== Rattus norvegicus BolA-like protein 1 (Bola1) ==

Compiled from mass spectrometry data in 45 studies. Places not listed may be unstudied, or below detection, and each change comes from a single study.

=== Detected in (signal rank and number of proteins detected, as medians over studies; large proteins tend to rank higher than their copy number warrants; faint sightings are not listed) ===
* atrial cardiomyocytes; #960 of 4400 (1 study)
* glomerulus; #1300 of 6200 (1 study)
* kidney tubules; #1400 of 5900 (1 study)
* right atrium; #1600 of 5700 (1 study)
* right ventricle; #1600 of 5300 (1 study)
* left atrium; #1700 of 5600 (1 study)
* heart; #1500 of 4400 (7 studies, 560 to 4200)
* left ventricle; #1700 of 5400 (1 study)
* submandibular gland; #1600 of 4700 (1 study)
* spermatids; #1600 of 4200 (1 study)
* PC12 cells; #1600 of 3900 (1 study)
* skeletal muscle; #1500 of 3400 (1 study)
* kidney; #2400 of 7300 (3 studies, 1800 to 2900)
* liver; #1800 of 4100 (5 studies, 1000 to 2800)
* heart left ventricle; #1700 of 3300 (2 studies, 1600 to 1700)
* frontal cortex; #2000 of 4800 (1 study)
* cardiomyocytes; #2100 of 4700 (2 studies, 1500 to 2800)
* Sertoli cells; #2200 of 4400 (1 study)
* brain; #2700 of 6100 (2 studies, 2300 to 3100)
* lung; #3100 of 7600 (2 studies, 2200 to 4000)
* bone marrow mesenchymal stromal cells; #3100 of 7300 (1 study)
* spinal cord; #3000 of 6700 (2 studies, 2300 to 3600)
* trigeminal ganglion; #2700 of 4800 (1 study)
* thymus; #2400 of 3800 (1 study)
* INS-1E cells; #3200 of 6300 (2 studies, 1300 to 5000)
* cultured neuronal cells; #3200 of 6300 (1 study)
* spermatocytes; #2700 of 4300 (1 study)
* prostate; #2700 of 3900 (1 study)
* cerebellar white matter; #3000 of 4900 (1 study)
* primitive heart tube; #3700 of 7100 (1 study)
* INS-1 cells; #3200 of 5000 (1 study)
* cerebellum molecular layer; #3200 of 5100 (1 study)
* heart primordium; #3900 of 7200 (1 study)
* cortical neurons; #3300 of 4700 (1 study)
* hippocampus; #3800 of 5600 (5 studies, 2000 to 4100)

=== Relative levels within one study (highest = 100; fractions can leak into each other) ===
* testis 100, skeletal muscle 81, kidney 74, lung 48
* fractions of INS-1E cells: cytoplasm 100, whole 67, membranes 66, nucleus 16

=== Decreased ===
* Tbx18 transduction vs GFP transduction [neonatal rat ventricular myocytes in culture]: 1.4-fold (n=5)

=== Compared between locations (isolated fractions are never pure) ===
* nucleus vs total lysate [Rattus norvegicus INS-1E cells]: 4-fold lower (n=3)
* lung vs kidney [Rattus norvegicus]: 1.6-fold lower (n=4)